## Chlamydomonas reinhardtii Uncharacterized protein (CHLRE_14g616700v5)

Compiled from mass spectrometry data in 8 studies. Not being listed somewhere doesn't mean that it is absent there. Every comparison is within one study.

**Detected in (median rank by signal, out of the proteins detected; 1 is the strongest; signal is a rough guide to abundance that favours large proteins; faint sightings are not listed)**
* cultured cells [#840 of 2900 (6 studies, 360 to 1900)]

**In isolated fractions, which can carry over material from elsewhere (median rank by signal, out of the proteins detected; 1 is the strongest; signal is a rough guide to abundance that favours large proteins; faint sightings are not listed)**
* cultured cells, extracellular vesicles [#24 of 1400 (1 study)]
* cultured cells, membranes [#120 of 1800 (1 study)]

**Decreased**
* Chlamydomonas reinhardtii CC-125 cells grown photoautotrophically in HSM medium under low light | phot mutant vs wild type | 19x (n=3)

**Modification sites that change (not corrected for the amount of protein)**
* T481 phosphorylation (CHLRE_14g616700v5): Chlamydomonas reinhardtii cells | PetD ΔN vs wild type | quantified only in PetD ΔN (n=4)